**OsJ_24910 C2 domain-containing protein in Oryza sativa**

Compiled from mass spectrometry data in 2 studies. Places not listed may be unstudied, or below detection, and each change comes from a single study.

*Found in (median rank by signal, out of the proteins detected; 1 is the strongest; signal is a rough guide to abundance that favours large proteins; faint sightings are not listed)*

• cultured cells [#590 of 1900 (1 study)]
• seed [#4000 of 6000 (1 study)]

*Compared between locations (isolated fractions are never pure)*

• Oryza sativa; seed vs leaf: 7.9-fold lower (n=3)